**Gln-Pro**

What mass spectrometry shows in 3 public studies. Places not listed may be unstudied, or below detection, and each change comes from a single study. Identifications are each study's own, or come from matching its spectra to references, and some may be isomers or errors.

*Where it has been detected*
- jejunum lumen (Homo sapiens)	1 study
- intestinal lumen (Homo sapiens)	1 study
- stool (Homo sapiens)	1 study
- A549 cells (Homo sapiens)	1 study
- A549 cells (Homo sapiens with Rickettsia parkeri)	1 study